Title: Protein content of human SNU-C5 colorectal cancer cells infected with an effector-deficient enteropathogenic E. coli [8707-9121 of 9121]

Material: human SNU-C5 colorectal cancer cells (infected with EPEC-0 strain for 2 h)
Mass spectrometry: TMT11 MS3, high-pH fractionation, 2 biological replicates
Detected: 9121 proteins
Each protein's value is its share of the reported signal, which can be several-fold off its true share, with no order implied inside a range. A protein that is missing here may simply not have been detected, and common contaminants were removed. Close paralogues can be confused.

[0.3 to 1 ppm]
Gene	Protein	Organism
ADAT1	tRNA-specific adenosine deaminase 1	Homo sapiens
ADCK1	AarF domain-containing protein kinase 1	Homo sapiens
ADORA2B	Adenosine receptor A2b	Homo sapiens
AGTPBP1	Cytosolic carboxypeptidase 1	Homo sapiens
ALMS1	Centrosome-associated protein ALMS1	Homo sapiens
AMMECR1L	AMMECR1-like protein	Homo sapiens
amtB	Ammonium transporter AmtB	Escherichia coli
ANKRD12	Ankyrin repeat domain-containing protein 12	Homo sapiens
apaH	Bis(5'-nucleosyl)-tetraphosphatase, symmetrical	Escherichia coli
APOL1	Apolipoprotein L1	Homo sapiens
arcB	Aerobic respiration control sensor protein ArcB	Escherichia coli
argB	Acetylglutamate kinase	Escherichia coli
argE	Acetylornithine deacetylase	Escherichia coli
argH	Argininosuccinate lyase	Escherichia coli
ARHGAP31	Rho GTPase-activating protein 31	Homo sapiens
aroE	Shikimate dehydrogenase (NADP(+))	Escherichia coli
ATG9B	Autophagy-related protein 9B	Homo sapiens
ATP5F1EP2	ATP synthase subunit epsilon-like protein, mitochondrial	Homo sapiens
AUNIP	Aurora kinase A- and ninein-interacting protein	Homo sapiens
avtA	Valine--pyruvate aminotransferase	Escherichia coli
BBS7	BBSome complex member BBS7	Homo sapiens
BCOR	BCL-6 corepressor	Homo sapiens
BDP1	Transcription factor TFIIIB component B'' homolog	Homo sapiens
BTRC	F-box/WD repeat-containing protein 1A	Homo sapiens
C16orf87	UPF0547 protein C16orf87	Homo sapiens
C2CD3	C2 domain-containing protein 3	Homo sapiens
C4orf54	Uncharacterized protein C4orf54	Homo sapiens
C6orf136	Uncharacterized protein C6orf136	Homo sapiens
CALD1	Caldesmon	Homo sapiens
CASZ1	Zinc finger protein castor homolog 1	Homo sapiens
CBLB	E3 ubiquitin-protein ligase CBL-B	Homo sapiens
cca	Multifunctional CCA protein	Escherichia coli
CCDC120	Coiled-coil domain-containing protein 120	Homo sapiens
CCDC82	Coiled-coil domain-containing protein 82	Homo sapiens
CDC25B	M-phase inducer phosphatase 2	Homo sapiens
CDC6	Cell division control protein 6 homolog	Homo sapiens
CDT1	DNA replication factor Cdt1	Homo sapiens
CFLAR	CASP8 and FADD-like apoptosis regulator	Homo sapiens
chbA	PTS system N,N'-diacetylchitobiose-specific EIIA component	Escherichia coli
CHEK2	Serine/threonine-protein kinase Chk2	Homo sapiens
CHST6	Carbohydrate sulfotransferase 6	Homo sapiens
CIC	Protein capicua homolog	Homo sapiens
CLCN6	H(+)/Cl(-) exchange transporter 6	Homo sapiens
CLIC5	Chloride intracellular channel protein 5	Homo sapiens
CLK2	Dual specificity protein kinase CLK2	Homo sapiens
clsA	Cardiolipin synthase A	Escherichia coli
CLUAP1	Clusterin-associated protein 1	Homo sapiens
CNTLN	Centlein	Homo sapiens
COP1	E3 ubiquitin-protein ligase COP1	Homo sapiens
cpxA	Sensor histidine kinase CpxA	Escherichia coli
CSNK1G2	Casein kinase I isoform gamma-2	Homo sapiens
CYB5R2	NADH-cytochrome b5 reductase 2	Homo sapiens
cydC	Glutathione/L-cysteine transport system ATP-binding/permease protein CydC	Escherichia coli
cydD	Glutathione/L-cysteine transport system ATP-binding/permease protein CydD	Escherichia coli
cysG	Siroheme synthase	Escherichia coli
CYTH1	Cytohesin-1	Homo sapiens
dapF	Diaminopimelate epimerase	Escherichia coli
DDX11	ATP-dependent DNA helicase DDX11	Homo sapiens
dedA	Protein DedA	Escherichia coli
DGKD	Diacylglycerol kinase delta	Homo sapiens
DGKQ	Diacylglycerol kinase theta	Homo sapiens
DHRS1	Dehydrogenase/reductase SDR family member 1	Homo sapiens
DIP2C	Disco-interacting protein 2 homolog C	Homo sapiens
DLC1	Rho GTPase-activating protein 7	Homo sapiens
DMTN	Dematin	Homo sapiens
DMWD	Dystrophia myotonica WD repeat-containing protein	Homo sapiens
dtd	D-aminoacyl-tRNA deacylase	Escherichia coli
DUSP1	Dual specificity protein phosphatase 1	Homo sapiens
E2F5	Transcription factor E2F5	Homo sapiens
ECH74115_1242	NAD(P)H dehydrogenase (quinone)	Escherichia coli
ecpB	Probable fimbrial chaperone EcpB	Escherichia coli
edd	Phosphogluconate dehydratase	Escherichia coli
ELK1	ETS domain-containing protein Elk-1	Homo sapiens
ENOSF1	Mitochondrial enolase superfamily member 1	Homo sapiens
envC	Murein hydrolase activator EnvC	Escherichia coli
EPHA1	Ephrin type-A receptor 1	Homo sapiens
ETV4	ETS translocation variant 4	Homo sapiens
EVI5	Ecotropic viral integration site 5 protein homolog	Homo sapiens
FAAP20	Fanconi anemia core complex-associated protein 20	Homo sapiens
FAM161A	Protein FAM161A	Homo sapiens
FAM193A	Protein FAM193A	Homo sapiens
FAM222B	Protein FAM222B	Homo sapiens
FAM3A	Protein FAM3A	Homo sapiens
FASTK	Fas-activated serine/threonine kinase	Homo sapiens
FBXL4	F-box/LRR-repeat protein 4	Homo sapiens
FBXW2	F-box/WD repeat-containing protein 2	Homo sapiens
fdoH	Formate dehydrogenase-O iron-sulfur subunit	Escherichia coli
FEM1A	Protein fem-1 homolog A	Homo sapiens
FER	Tyrosine-protein kinase Fer	Homo sapiens
fliM	Flagellar motor switch protein FliM	Escherichia coli
folC	Dihydrofolate synthase/folylpolyglutamate synthase	Escherichia coli
FOXO1	Forkhead box protein O1	Homo sapiens
ftsP	Cell division protein FtsP	Escherichia coli
fumD	Fumarase D	Escherichia coli
GATAD1	GATA zinc finger domain-containing protein 1	Homo sapiens
gcd	Quinoprotein glucose dehydrogenase	Escherichia coli
GCOM2	Putative GRINL1B complex locus protein 2	Homo sapiens
GKAP1	G kinase-anchoring protein 1	Homo sapiens
GLCCI1	Glucocorticoid-induced transcript 1 protein	Homo sapiens
glnE	Bifunctional glutamine synthetase adenylyltransferase/adenylyl-removing enzyme	Escherichia coli
glnL	Sensory histidine kinase/phosphatase NtrB	Escherichia coli
glnP	Glutamine transport system permease protein GlnP	Escherichia coli
GNAZ	Guanine nucleotide-binding protein G(z) subunit alpha	Homo sapiens
gsiB	Glutathione-binding protein GsiB	Escherichia coli
H2BC20P	Putative histone H2B type 2-C	Homo sapiens
HACE1	E3 ubiquitin-protein ligase HACE1	Homo sapiens
HDAC8	Histone deacetylase 8	Homo sapiens
HELQ	Helicase POLQ-like	Homo sapiens
hemA	Glutamyl-tRNA reductase	Escherichia coli
hiuH	5-hydroxyisourate hydrolase	Escherichia coli
HMBOX1	Homeobox-containing protein 1	Homo sapiens
holE	DNA polymerase III subunit theta	Escherichia coli
HPS1	BLOC-3 complex member HPS1	Homo sapiens
HPS4	BLOC-3 complex member HPS4	Homo sapiens
hrpA	ATP-dependent RNA helicase HrpA	Escherichia coli
IFT172	Intraflagellar transport protein 172 homolog	Homo sapiens
IL17C	Interleukin-17C	Homo sapiens
ilvG	Acetolactate synthase isozyme 2 large subunit	Escherichia coli
IQSEC2	IQ motif and SEC7 domain-containing protein 2	Homo sapiens
ISYNA1	Inositol-3-phosphate synthase 1	Homo sapiens
ITPKB	Inositol-trisphosphate 3-kinase B	Homo sapiens
JAK2	Tyrosine-protein kinase JAK2	Homo sapiens
kbp	Potassium binding protein Kbp	Escherichia coli
KBTBD7	Kelch repeat and BTB domain-containing protein 7	Homo sapiens
KDM5B	Lysine-specific demethylase 5B	Homo sapiens
KIAA1328	Protein hinderin	Homo sapiens
KIFC3	Kinesin-like protein KIFC3	Homo sapiens
KLHL21	Kelch-like protein 21	Homo sapiens
KLHL26	Kelch-like protein 26	Homo sapiens
LARGE2	Xylosyl- and glucuronyltransferase LARGE2	Homo sapiens
leuB	3-isopropylmalate dehydrogenase	Escherichia coli
lgt	Phosphatidylglycerol--prolipoprotein diacylglyceryl transferase	Escherichia coli
LHPP	Phospholysine phosphohistidine inorganic pyrophosphate phosphatase	Homo sapiens
LIMK1	LIM domain kinase 1	Homo sapiens
lnt	Apolipoprotein N-acyltransferase	Escherichia coli
lptG	Lipopolysaccharide export system permease protein LptG	Escherichia coli
LRRC8B	Volume-regulated anion channel subunit LRRC8B	Homo sapiens
LRRC8E	Volume-regulated anion channel subunit LRRC8E	Homo sapiens
LRRK1	Leucine-rich repeat serine/threonine-protein kinase 1	Homo sapiens
MDM4	Protein Mdm4	Homo sapiens
mdoB	Phosphoglycerol transferase I	Escherichia coli
mdtO	Multidrug resistance protein MdtO	Escherichia coli
metC	Cystathionine beta-lyase MetC	Escherichia coli
MEX3C	RNA-binding E3 ubiquitin-protein ligase MEX3C	Homo sapiens
miaA	tRNA dimethylallyltransferase	Escherichia coli
MID2	Probable E3 ubiquitin-protein ligase MID2	Homo sapiens
MITF	Microphthalmia-associated transcription factor	Homo sapiens
mltB	Membrane-bound lytic murein transglycosylase B	Escherichia coli
MMP24OS	Protein MMP24OS	Homo sapiens
mntR	Transcriptional regulator MntR	Escherichia coli
modE	DNA-binding transcriptional dual regulator ModE	Escherichia coli
MPHOSPH9	M-phase phosphoprotein 9	Homo sapiens
MROH6	Maestro heat-like repeat-containing protein family member 6	Homo sapiens
MSANTD3	Myb/SANT-like DNA-binding domain-containing protein 3	Homo sapiens
MT1F	Metallothionein-1F	Homo sapiens
MT1L	Metallothionein-1L	Homo sapiens
MTHFR	Methylenetetrahydrofolate reductase (NADPH)	Homo sapiens
MYH8	Myosin-8	Homo sapiens
MYSM1	Deubiquitinase MYSM1	Homo sapiens
N4BP2	NEDD4-binding protein 2	Homo sapiens
NAAA	N-acylethanolamine-hydrolyzing acid amidase	Homo sapiens
nagD	Ribonucleotide monophosphatase NagD	Escherichia coli
narX	Nitrate/nitrite sensor protein NarX	Escherichia coli
NCKAP5L	Nck-associated protein 5-like	Homo sapiens
NEO1	Neogenin	Homo sapiens
NFATC1	Nuclear factor of activated T-cells, cytoplasmic 1	Homo sapiens
NOMO3	BOS complex subunit NOMO3	Homo sapiens
NPAS2	Neuronal PAS domain-containing protein 2	Homo sapiens
NPL	N-acetylneuraminate lyase	Homo sapiens
NR1H2	Oxysterols receptor LXR-beta	Homo sapiens
NR4A2	Nuclear receptor subfamily 4 group A member 2	Homo sapiens
nsrR	HTH-type transcriptional repressor NsrR	Escherichia coli
nudJ	Phosphatase NudJ	Escherichia coli
nupC	Nucleoside permease NupC	Escherichia coli
ODF2L	Protein BCAP	Homo sapiens
ogt	Methylated-DNA--protein-cysteine methyltransferase	Escherichia coli
OTUD3	OTU domain-containing protein 3	Homo sapiens
PANK1	Pantothenate kinase 1	Homo sapiens
pcm	Protein-L-isoaspartate O-methyltransferase	Escherichia coli
perA	Transcriptional activator PerA	Escherichia coli
PGAP6	Post-GPI attachment to proteins factor 6	Homo sapiens
PGGHG	Protein-glucosylgalactosylhydroxylysine glucosidase	Homo sapiens
PIP4P2	Type 2 phosphatidylinositol 4,5-bisphosphate 4-phosphatase	Homo sapiens
PITX1	Pituitary homeobox 1	Homo sapiens
PKD2	Polycystin-2	Homo sapiens
PLCL2	Inactive phospholipase C-like protein 2	Homo sapiens
PLSCR3	Phospholipid scramblase 3	Homo sapiens
PLXNA3	Plexin-A3	Homo sapiens
PLXNA4	Plexin-A4	Homo sapiens
PMS2CL	Protein PMS2CL	Homo sapiens
POLM	DNA-directed DNA/RNA polymerase mu	Homo sapiens
PPP1R35	Protein phosphatase 1 regulatory subunit 35	Homo sapiens
PRR36	Proline-rich protein 36	Homo sapiens
PTPN18	Tyrosine-protein phosphatase non-receptor type 18	Homo sapiens
PWWP2B	PWWP domain-containing protein 2B	Homo sapiens
queC	7-cyano-7-deazaguanine synthase	Escherichia coli
R3HCC1L	Coiled-coil domain-containing protein R3HCC1L	Homo sapiens
RAB30	Ras-related protein Rab-30	Homo sapiens
RAB36	Ras-related protein Rab-36	Homo sapiens
RAB4B	Ras-related protein Rab-4B	Homo sapiens
RAD51D	DNA repair protein RAD51 homolog 4	Homo sapiens
RAD54L	DNA repair and recombination protein RAD54-like	Homo sapiens
ravA	Regulatory ATPase RavA	Escherichia coli
rbn	Ribonuclease BN	Escherichia coli
rdsA	Ribosomal RNA dihydrouridine synthase	Escherichia coli
RFX2	DNA-binding protein RFX2	Homo sapiens
RGL2	Ral guanine nucleotide dissociation stimulator-like 2	Homo sapiens
RGL3	Ral guanine nucleotide dissociation stimulator-like 3	Homo sapiens
RGP1	RAB6A-GEF complex partner protein 2	Homo sapiens
RGS12	Regulator of G-protein signaling 12	Homo sapiens
RILPL2	RILP-like protein 2	Homo sapiens
rimJ	[Ribosomal protein uS5]-alanine N-acetyltransferase	Escherichia coli
RINL	Ras and Rab interactor-like protein	Homo sapiens
rlmA	23S rRNA (guanine(745)-N(1))-methyltransferase	Escherichia coli
rlmG	Ribosomal RNA large subunit methyltransferase G	Escherichia coli
rna	Ribonuclease I	Escherichia coli
RNF146	E3 ubiquitin-protein ligase RNF146	Homo sapiens
RNF170	E3 ubiquitin-protein ligase RNF170	Homo sapiens
RNF19B	E3 ubiquitin-protein ligase RNF19B	Homo sapiens
RNF223	RING finger protein 223	Homo sapiens
RNF6	E3 ubiquitin-protein ligase RNF6	Homo sapiens
RPGR	X-linked retinitis pigmentosa GTPase regulator	Homo sapiens
rpoN	RNA polymerase sigma-54 factor	Escherichia coli
rsmB	Ribosomal RNA small subunit methyltransferase B	Escherichia coli
rsxG	Ion-translocating oxidoreductase complex subunit G	Escherichia coli
RUNX2	Runt-related transcription factor 2	Homo sapiens
ruvB	Holliday junction branch migration complex subunit RuvB	Escherichia coli
SAMD4A	Protein Smaug homolog 1	Homo sapiens
SAT2	Thialysine N-epsilon-acetyltransferase	Homo sapiens
SESN1	Sestrin-1	Homo sapiens
SFMBT1	Scm-like with four MBT domains protein 1	Homo sapiens
SH2B3	SH2B adapter protein 3	Homo sapiens
SH3PXD2A	SH3 and PX domain-containing protein 2A	Homo sapiens
SH3RF3	E3 ubiquitin-protein ligase SH3RF3	Homo sapiens
SIPA1L2	Signal-induced proliferation-associated 1-like protein 2	Homo sapiens
SKI	Ski oncogene	Homo sapiens
SLC25A16	Solute carrier family 25 member 16	Homo sapiens
SLC25A21	Mitochondrial 2-oxodicarboxylate carrier	Homo sapiens
SLC25A29	Mitochondrial basic amino acids transporter	Homo sapiens
SLC41A2	Solute carrier family 41 member 2	Homo sapiens
SLC6A8	Sodium- and chloride-dependent creatine transporter 1	Homo sapiens
slmA	Nucleoid occlusion factor SlmA	Escherichia coli
SORBS1	Sorbin and SH3 domain-containing protein 1	Homo sapiens
SOX13	Transcription factor SOX-13	Homo sapiens
SPPL2B	Signal peptide peptidase-like 2B	Homo sapiens
SSH1	Protein phosphatase Slingshot homolog 1	Homo sapiens
STAT5B	Signal transducer and activator of transcription 5B	Homo sapiens
STRIP2	Striatin-interacting protein 2	Homo sapiens
SYNGAP1	Ras/Rap GTPase-activating protein SynGAP	Homo sapiens
SYT7	Synaptotagmin-7	Homo sapiens
TAF1A	TATA box-binding protein-associated factor RNA polymerase I subunit A	Homo sapiens
TBC1D8	TBC1 domain family member 8	Homo sapiens
TBC1D9	TBC1 domain family member 9	Homo sapiens
TBCK	TBC domain-containing protein kinase-like protein	Homo sapiens
TBPL1	TATA box-binding protein-like 1	Homo sapiens
TCF7L1	Transcription factor 7-like 1	Homo sapiens
tcyN	L-cystine transport system ATP-binding protein TcyN	Escherichia coli
tdk	Thymidine kinase	Escherichia coli
tehB	Tellurite methyltransferase	Escherichia coli
TGFB1I1	Transforming growth factor beta-1-induced transcript 1 protein	Homo sapiens
THUMPD2	U6 snRNA (guanine-N(2))-methyltransferase THUMPD2	Homo sapiens
TICRR	Treslin	Homo sapiens
TIGD2	Tigger transposable element-derived protein 2	Homo sapiens
tktB	Transketolase 2	Escherichia coli
TLE4	Transducin-like enhancer protein 4	Homo sapiens
TM2D1	TM2 domain-containing protein 1	Homo sapiens
TMC5	Transmembrane channel-like protein 5	Homo sapiens
TMC6	Transmembrane channel-like protein 6	Homo sapiens
TMCO4	Transmembrane and coiled-coil domain-containing protein 4	Homo sapiens
TMEM39B	Transmembrane protein 39B	Homo sapiens
TMEM51	Transmembrane protein 51	Homo sapiens
TMEM67	Meckelin	Homo sapiens
TMSB4X	Thymosin beta-4	Homo sapiens
TPGS2	Tubulin polyglutamylase complex subunit 2	Homo sapiens
TRAF3	TNF receptor-associated factor 3	Homo sapiens
TRAF3IP1	TRAF3-interacting protein 1	Homo sapiens
trhO	tRNA uridine(34) hydroxylase	Escherichia coli
TRIM37	E3 ubiquitin-protein ligase TRIM37	Homo sapiens
trmH	tRNA (guanosine(18)-2'-O)-methyltransferase	Escherichia coli
trpGD	Bifunctional protein TrpGD	Escherichia coli
TRPM7	Transient receptor potential cation channel subfamily M member 7	Homo sapiens
tsaB	tRNA threonylcarbamoyladenosine biosynthesis protein TsaB	Escherichia coli
tsaC	Threonylcarbamoyl-AMP synthase	Escherichia coli
TTC21B	Tetratricopeptide repeat protein 21B	Homo sapiens
TTC7B	Tetratricopeptide repeat protein 7B	Homo sapiens
TUBA1A	Tubulin alpha-1A chain	Homo sapiens
UBTD2	Ubiquitin domain-containing protein 2	Homo sapiens
UNKL	Putative E3 ubiquitin-protein ligase UNKL	Homo sapiens
USP18	Ubl carboxyl-terminal hydrolase 18	Homo sapiens
USP20	Ubiquitin carboxyl-terminal hydrolase 20	Homo sapiens
UTP14C	U3 small nucleolar RNA-associated protein 14 homolog C	Homo sapiens
uvrD	DNA helicase II	Escherichia coli
uxuR	Uxu operon transcriptional regulator	Escherichia coli
waaB	Lipopolysaccharide 1,6-galactosyltransferase	Escherichia coli
WDFY3	WD repeat and FYVE domain-containing protein 3	Homo sapiens
wecG	UDP-N-acetyl-D-mannosaminuronic acid transferase	Escherichia coli
WIPI1	WD repeat domain phosphoinositide-interacting protein 1	Homo sapiens
WWC3	Protein WWC3	Homo sapiens
XRCC3	DNA repair protein XRCC3	Homo sapiens
xseA	Exodeoxyribonuclease 7 large subunit	Escherichia coli
ybbP	Uncharacterized ABC transporter permease YbbP	Escherichia coli
ybhG	UPF0194 membrane protein YbhG	Escherichia coli
ybjI	5-amino-6-(5-phospho-D-ribitylamino)uracil phosphatase YbjI	Escherichia coli
ybjQ	UPF0145 protein YbjQ	Escherichia coli
ycbZ	Putative Lon protease homolog	Escherichia coli
yccF	Inner membrane protein YccF	Escherichia coli
yciH	Uncharacterized protein YciH	Escherichia coli
yciN	Protein YciN	Escherichia coli
ydjF	Uncharacterized HTH-type transcriptional regulator YdjF	Escherichia coli
yeaY	Uncharacterized lipoprotein YeaY	Escherichia coli
yfiC	tRNA1(Val) (adenine(37)-N6)-methyltransferase	Escherichia coli
yieH	6-phosphogluconate phosphatase	Escherichia coli
yjjA	Uncharacterized protein YjjA	Escherichia coli
yjjG	Pyrimidine 5'-nucleotidase YjjG	Escherichia coli
yjjI	Uncharacterized protein YjjI	Escherichia coli
yqjI	Transcriptional regulator YqjI	Escherichia coli
ZBED1	E3 SUMO-protein ligase ZBED1	Homo sapiens
ZBTB2	Zinc finger and BTB domain-containing protein 2	Homo sapiens
ZDHHC23	Palmitoyltransferase ZDHHC23	Homo sapiens
ZFHX3	Zinc finger homeobox protein 3	Homo sapiens
ZGRF1	5'-3' DNA helicase ZGRF1	Homo sapiens
ZMIZ1	Zinc finger MIZ domain-containing protein 1	Homo sapiens
ZMYM6	Zinc finger MYM-type protein 6	Homo sapiens
ZNF12	Zinc finger protein 12	Homo sapiens
ZNF135	Zinc finger protein 135	Homo sapiens
ZNF136	Zinc finger protein 136	Homo sapiens
ZNF268	Zinc finger protein 268	Homo sapiens
ZNF320	Zinc finger protein 320	Homo sapiens
ZNF335	Zinc finger protein 335	Homo sapiens
ZNF33B	Zinc finger protein 33B	Homo sapiens
ZNF431	Zinc finger protein 431	Homo sapiens
ZNF518A	Zinc finger protein 518A	Homo sapiens
ZNF543	Zinc finger protein 543	Homo sapiens
ZNF646	Zinc finger protein 646	Homo sapiens
ZNF655	Zinc finger protein 655	Homo sapiens
ZNF669	Zinc finger protein 669	Homo sapiens
ZNF709	Zinc finger protein 709	Homo sapiens
ZNF749	Zinc finger protein 749	Homo sapiens
ZNF765	Zinc finger protein 765	Homo sapiens
ZNF777	Zinc finger protein 777	Homo sapiens
ZNF814	Zinc finger protein 814	Homo sapiens
ZNF816	Zinc finger protein 816	Homo sapiens
ZNG1C	Zinc-regulated GTPase metalloprotein activator 1C	Homo sapiens
ZNRF3	E3 ubiquitin-protein ligase ZNRF3	Homo sapiens
ZSCAN25	Zinc finger and SCAN domain-containing protein 25	Homo sapiens

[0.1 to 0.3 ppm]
Gene name	Name	Matched species
ABCA3	Phospholipid-transporting ATPase ABCA3	Homo sapiens
ADGRA3	Adhesion G protein-coupled receptor A3	Homo sapiens
APLF	Aprataxin and PNK-like factor	Homo sapiens
aroL	Shikimate kinase 2	Escherichia coli
asmA	Protein AsmA	Escherichia coli
BTN3A1	Butyrophilin subfamily 3 member A1	Homo sapiens
BTN3A2	Butyrophilin subfamily 3 member A2	Homo sapiens
C6orf89	Bombesin receptor-activated protein C6orf89	Homo sapiens
CCDC28A	Coiled-coil domain-containing protein 28A	Homo sapiens
cho	Excinuclease cho	Escherichia coli
CNTROB	Centrobin	Homo sapiens
dxr	1-deoxy-D-xylulose 5-phosphate reductoisomerase	Escherichia coli
ELF4	ETS-related transcription factor Elf-4	Homo sapiens
ERN2	Serine/threonine-protein kinase/endoribonuclease IRE2	Homo sapiens
FBXO41	F-box only protein 41	Homo sapiens
FBXO46	F-box only protein 46	Homo sapiens
fpr	Flavodoxin/ferredoxin--NADP reductase	Escherichia coli
ftsI	Peptidoglycan D,D-transpeptidase FtsI	Escherichia coli
FYN	Tyrosine-protein kinase Fyn	Homo sapiens
GABPB2	GA-binding protein subunit beta-2	Homo sapiens
GPATCH3	G patch domain-containing protein 3	Homo sapiens
GRAMD1A	Protein Aster-A	Homo sapiens
HEXIM2	Protein HEXIM2	Homo sapiens
IMPA2	Inositol monophosphatase 2	Homo sapiens
KPNA5	Importin subunit alpha-6	Homo sapiens
LCORL	Ligand-dependent nuclear receptor corepressor-like protein	Homo sapiens
MARCHF7	E3 ubiquitin-protein ligase MARCHF7	Homo sapiens
menD	2-succinyl-5-enolpyruvyl-6-hydroxy-3-cyclohexene-1-carboxylate synthase	Escherichia coli
MOB3C	MOB kinase activator 3C	Homo sapiens
MPND	MPN domain-containing protein	Homo sapiens
MUTYH	Adenine DNA glycosylase	Homo sapiens
NR2F1	COUP transcription factor 1	Homo sapiens
PHOX2B	Paired mesoderm homeobox protein 2B	Homo sapiens
PHYKPL	5-phosphohydroxy-L-lysine phospho-lyase	Homo sapiens
PIGH	Phosphatidylinositol N-acetylglucosaminyltransferase subunit H	Homo sapiens
PITX2	Pituitary homeobox 2	Homo sapiens
PLPP3	Phospholipid phosphatase 3	Homo sapiens
PNMA1	Paraneoplastic antigen Ma1	Homo sapiens
PPIAL4H	Peptidyl-prolyl cis-trans isomerase A-like 4H	Homo sapiens
pspF	Psp operon transcriptional activator	Escherichia coli
rob	Right origin-binding protein	Escherichia coli
rpiR	HTH-type transcriptional regulator RpiR	Escherichia coli
RTN4R	Reticulon-4 receptor	Homo sapiens
RYR2	Ryanodine receptor 2	Homo sapiens
SEMA4C	Semaphorin-4C	Homo sapiens
SFI1	Protein SFI1 homolog	Homo sapiens
SGSH	N-sulphoglucosamine sulphohydrolase	Homo sapiens
SLC38A7	Sodium-coupled neutral amino acid transporter 7	Homo sapiens
smrB	Ribosome rescue factor SmrB	Escherichia coli
SPTLC3	Serine palmitoyltransferase 3	Homo sapiens
TAF4B	Transcription initiation factor TFIID subunit 4B	Homo sapiens
TEN1	CST complex subunit TEN1	Homo sapiens
TEP1	Telomerase protein component 1	Homo sapiens
USP30	Ubiquitin carboxyl-terminal hydrolase 30	Homo sapiens
VSIR	V-type immunoglobulin domain-containing suppressor of T-cell activation	Homo sapiens
waaQ	Lipopolysaccharide heptosyltransferase 3	Escherichia coli
WASH6P	WAS protein family homolog 6	Homo sapiens
yajO	1-deoxyxylulose-5-phosphate synthase YajO	Escherichia coli
YDJC	Carbohydrate deacetylase	Homo sapiens
yedI	Inner membrane protein YedI	Escherichia coli
ypfH	Esterase YpfH	Escherichia coli
yraR	Putative NAD(P)-binding protein YraR	Escherichia coli
ZNF189	Zinc finger protein 189	Homo sapiens
ZNF224	Zinc finger protein 224	Homo sapiens
ZNF567	Zinc finger protein 567	Homo sapiens
ZNF579	Zinc finger protein 579	Homo sapiens
ZNF665	Zinc finger protein 665	Homo sapiens
ZNF710	Zinc finger protein 710	Homo sapiens
ZNF93	Zinc finger protein 93	Homo sapiens
znuC	Zinc import ATP-binding protein ZnuC	Escherichia coli